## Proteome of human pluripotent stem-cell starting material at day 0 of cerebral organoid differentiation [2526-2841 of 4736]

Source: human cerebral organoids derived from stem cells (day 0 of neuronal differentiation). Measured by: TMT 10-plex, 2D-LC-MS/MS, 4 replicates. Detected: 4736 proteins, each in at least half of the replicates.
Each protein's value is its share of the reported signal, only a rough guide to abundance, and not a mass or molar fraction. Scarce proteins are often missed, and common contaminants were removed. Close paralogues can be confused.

RAB6A: 31 ppm; TUBGCP2: 31 ppm; RANBP6: 31 ppm; TOMM34: 30 ppm; ADD3: 30 ppm; CORO2B: 30 ppm; DCTPP1: 30 ppm; GMPR2: 30 ppm; VEZF1: 30 ppm; ATOX1: 30 ppm; IDE: 30 ppm; NCAPG: 30 ppm; SYP: 30 ppm; SEC24A: 30 ppm; LRRC37A2: 30 ppm; MICAL1: 30 ppm; FBN2: 30 ppm; VPS51: 30 ppm; ATPAF1: 30 ppm; CHMP5: 30 ppm; KCTD12: 30 ppm; NARS2: 30 ppm.
GTF3C5: 30 ppm; SDR39U1: 30 ppm; MRPL18: 30 ppm, seen in 3 of 4; LYRM7: 30 ppm, seen in 3 of 4; NIF3L1: 30 ppm; WNK1: 30 ppm; MLH1: 30 ppm, seen in 3 of 4; MTCH1: 30 ppm; DOCK11: 30 ppm, seen in 3 of 4; DYNLT1: 30 ppm; REXO4: 30 ppm; TRAPPC3: 30 ppm; PRPF39: 30 ppm; SPIN1/SPIN3: 30 ppm; ATRX: 30 ppm; SRPK2: 29 ppm; SLC12A2: 29 ppm; CNOT9: 29 ppm; ANXA1: 29 ppm; SF3B4: 29 ppm; LAMB2: 29 ppm; SLC12A7: 29 ppm.
COPS7B: 29 ppm; PSPH: 29 ppm; PPP6R3: 29 ppm; POGLUT2: 29 ppm; PCYT1A: 29 ppm; NDUFB11: 29 ppm; FAM98A: 29 ppm; MAP6: 29 ppm; POFUT2: 29 ppm; ITSN1: 29 ppm; CBL: 29 ppm; MIEF1: 29 ppm; AGPAT4: 29 ppm; RABL6: 29 ppm; ARHGAP5: 29 ppm; SLIT1: 29 ppm; CAMK1D: 29 ppm; SEC24B: 29 ppm; LDAH: 29 ppm; FSD1L: 29 ppm; IPO11: 29 ppm; CDK13: 29 ppm, seen in 3 of 4.
PAIP1: 29 ppm; SNX5: 29 ppm, seen in 3 of 4; BMS1: 29 ppm; EFNB1: 29 ppm; SELENOF: 29 ppm, seen in 3 of 4; DNAJC19: 28 ppm; RTF1: 28 ppm; YRDC: 28 ppm, seen in 3 of 4; BSCL2: 28 ppm; CFAP20: 28 ppm; STX12: 28 ppm; UBE2G1: 28 ppm; SLC27A1: 28 ppm; GPHN: 28 ppm; CASP3: 28 ppm; PREPL: 28 ppm; GTF2F1: 28 ppm; WNT8B: 28 ppm; NAPB: 28 ppm; SURF4: 28 ppm; EPN1: 28 ppm; IRF2BPL: 28 ppm.
PYM1: 28 ppm; CCDC88A: 28 ppm; FN3K: 28 ppm; TBL1XR1/TBL1X/TBL1Y: 28 ppm; AKAP9: 28 ppm; LGALS1: 28 ppm; GLIPR2: 28 ppm; PTGFRN: 28 ppm; TFIP11: 28 ppm; SEC16A: 28 ppm; CGN: 28 ppm, seen in 3 of 4; EPS15L1: 28 ppm; FMNL2: 28 ppm; ELAVL2: 28 ppm; MRPS15: 28 ppm; ABCC1: 28 ppm; GGPS1: 28 ppm, seen in 3 of 4; LAMTOR3: 28 ppm; PEPD: 28 ppm; GEMIN4: 28 ppm; GFUS: 28 ppm; HERC2: 27 ppm.
TRIM36: 27 ppm; PRRC2C: 27 ppm; TMCO1: 27 ppm; EXOSC9: 27 ppm, seen in 3 of 4; BEND3: 27 ppm; LSM5: 27 ppm; SDK2: 27 ppm; NOSIP: 27 ppm; PLPP3: 27 ppm; EIF2B4: 27 ppm; VWA8: 27 ppm; GALE: 27 ppm; CDK9: 27 ppm; DPP7: 27 ppm; CDK2: 27 ppm; EFNB3: 27 ppm; NKRF: 27 ppm; AGPAT1: 27 ppm; ITFG1: 27 ppm; MTFP1: 27 ppm; NUP58: 27 ppm; NCAPH: 27 ppm.
ZNF618: 27 ppm; NADK2: 27 ppm; FLVCR1: 27 ppm, seen in 3 of 4; NDUFB7: 27 ppm; TAGLN2: 27 ppm; PTPRZ1: 27 ppm; SCG2: 27 ppm; BROX: 27 ppm; FABP5: 27 ppm; CTTN: 27 ppm; RAB1B: 27 ppm, seen in 3 of 4; GSR: 27 ppm; CIT: 27 ppm; RIOX1: 27 ppm; ADPRS: 27 ppm; PAWR: 27 ppm; ZNF687: 27 ppm, seen in 3 of 4; TDP1: 26 ppm, seen in 2 of 4; POLR2E: 26 ppm; TFB1M: 26 ppm; NTM: 26 ppm; ATG5: 26 ppm.
TUSC3: 26 ppm; NOC4L: 26 ppm; ARHGAP21: 26 ppm; DRAP1: 26 ppm, seen in 2 of 4; KIF4A/KIF4B: 26 ppm, seen in 3 of 4; MACROD1: 26 ppm; ZNF532: 26 ppm; SEPTIN6: 26 ppm; UBE4A: 26 ppm; FXR2: 26 ppm; MRPS6: 26 ppm, seen in 3 of 4; LIG1: 26 ppm; CELSR2: 26 ppm; DBNL: 26 ppm; ZC3H15: 26 ppm; DDX10: 26 ppm, seen in 2 of 4; PEF1: 26 ppm, seen in 3 of 4; SAP30: 26 ppm; CDC34: 26 ppm; NGDN: 26 ppm; BLVRB: 26 ppm; WRN: 26 ppm, seen in 2 of 4.
GALK1: 26 ppm; FAR1: 26 ppm, seen in 3 of 4; MRPL53: 26 ppm, seen in 2 of 4; HDAC6: 26 ppm, seen in 3 of 4; STX8: 26 ppm; TOLLIP: 26 ppm, seen in 3 of 4; DDR1: 26 ppm; GPC3: 26 ppm; UNC45A: 26 ppm, seen in 3 of 4; DNPH1: 26 ppm; MRPL20: 26 ppm; SH3BGRL3: 26 ppm; YES1: 26 ppm; ZNG1B/ZNG1A: 25 ppm, seen in 3 of 4; UHRF2: 25 ppm; UBLCP1: 25 ppm; DDX24: 25 ppm; PNKP: 25 ppm; CTH: 25 ppm; EHMT1: 25 ppm; EED: 25 ppm; POMK: 25 ppm.
ENY2: 25 ppm, seen in 3 of 4; PCNP: 25 ppm; MAPKAPK5: 25 ppm, seen in 3 of 4; SCYL1: 25 ppm; RAB39B: 25 ppm; SLC30A9: 25 ppm; SACS: 25 ppm; RAB3C: 25 ppm; GSS: 25 ppm; NDUFC2: 25 ppm; PI15: 25 ppm; CCS: 25 ppm; TP53I11: 25 ppm; RUSF1: 25 ppm; LRWD1: 25 ppm; EXD2: 25 ppm; ZC3H11A: 25 ppm, seen in 3 of 4; MAP2K1: 25 ppm; MVK: 25 ppm; PANX1: 25 ppm; PXDN: 25 ppm, seen in 3 of 4; METAP1: 25 ppm.
TERF2IP: 25 ppm; WDHD1: 25 ppm; FUCA1: 25 ppm, seen in 3 of 4; DCPS: 24 ppm; ACOT8: 24 ppm; EIF2B2: 24 ppm; HOOK3: 24 ppm; MAN2A1: 24 ppm, seen in 3 of 4; POGLUT3: 24 ppm; NECAB2: 24 ppm; AKAP8L: 24 ppm; GRIPAP1: 24 ppm; CLINT1: 24 ppm; RAVER1: 24 ppm; TMEM205: 24 ppm; CD276: 24 ppm; KBTBD6: 24 ppm; COMMD3: 24 ppm; AS3MT: 24 ppm; EXOSC3: 24 ppm, seen in 3 of 4; GPAA1: 24 ppm, seen in 3 of 4; ZW10: 24 ppm.
SRGAP2: 24 ppm; EBP: 24 ppm; BAG2: 24 ppm, seen in 3 of 4; JPT1: 24 ppm; LIMS1: 24 ppm; NOLC1: 24 ppm; TRMT112: 24 ppm; DERA: 24 ppm; TAGLN: 24 ppm, seen in 3 of 4; HSD17B11: 24 ppm; CA2: 24 ppm; FUT8: 24 ppm; SRP19: 24 ppm; NLGN2: 24 ppm; AARS2: 24 ppm; DNASE2: 24 ppm; PISD: 24 ppm; POLR2H: 24 ppm; MRPL58: 24 ppm; BCKDHA: 24 ppm; GOPC: 24 ppm; PIP4K2C: 24 ppm.
RANBP3: 24 ppm; FBXO22: 23 ppm; TRIR: 23 ppm; BCKDHB: 23 ppm; ABR: 23 ppm; DNAJA3: 23 ppm; NFASC: 23 ppm; PRIM1: 23 ppm; MFAP2: 23 ppm; XXYLT1: 23 ppm; ANKS1A: 23 ppm; PRPSAP1: 23 ppm; CMIP: 23 ppm; SMOC1: 23 ppm; RFC1: 23 ppm, seen in 3 of 4; COX17: 23 ppm; TMED1: 23 ppm; MED17: 23 ppm; CLUH: 23 ppm; ERBB2: 23 ppm, seen in 3 of 4; RBM19: 23 ppm; TCF25: 23 ppm, seen in 3 of 4.
ABHD16A: 23 ppm; UTP18: 23 ppm, seen in 2 of 4; NDRG2: 23 ppm; CHMP3: 23 ppm, seen in 3 of 4; H1-3: 23 ppm, seen in 2 of 4; COX7A2L: 23 ppm; TMEM201: 23 ppm; PIK3C2A: 23 ppm; KIF3A: 23 ppm; NCALD: 23 ppm; NFU1: 23 ppm; PNPLA8: 23 ppm; LANCL2: 23 ppm; GNPAT: 23 ppm; USF1: 23 ppm, seen in 3 of 4; EMC2: 22 ppm; SNX9: 22 ppm; WDFY1: 22 ppm; SEC23B: 22 ppm; PLP1: 22 ppm; RPAP3: 22 ppm; FNTA: 22 ppm.
DDRGK1: 22 ppm; ATP2C1: 22 ppm, seen in 3 of 4; POGLUT1: 22 ppm; NKIRAS2: 22 ppm; NELFB: 22 ppm; NOL10: 22 ppm; MDK: 22 ppm; LZTFL1: 22 ppm.